# NEF1, No exine formation 1, Arabidopsis thaliana

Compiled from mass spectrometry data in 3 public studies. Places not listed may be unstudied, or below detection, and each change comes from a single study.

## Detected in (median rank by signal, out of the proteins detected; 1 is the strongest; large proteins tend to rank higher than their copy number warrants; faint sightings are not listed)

seed; #3400 of 7800 (1 study)
shoot; #2600 of 3700 (1 study)

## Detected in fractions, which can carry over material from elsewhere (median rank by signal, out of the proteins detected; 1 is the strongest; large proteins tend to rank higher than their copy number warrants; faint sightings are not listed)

seed, polysomes; #1400 of 5300 (1 study)
seed, monosomes; #1600 of 6300 (1 study)

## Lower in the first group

imbibed (48 h) vs after-ripened seeds, monosomal fraction — seeds of Arabidopsis thaliana accession Col-0 — 3.7-fold (n=3)
imbibed (48 h) vs freshly harvested seeds, polysomal fraction — seeds of Arabidopsis thaliana accession Col-0 — 3.4-fold (n=3)
imbibed (48 h) vs after-ripened seeds, monosomal fraction — seeds of Arabidopsis thaliana accession Cvi-0 — 2.6-fold (n=3)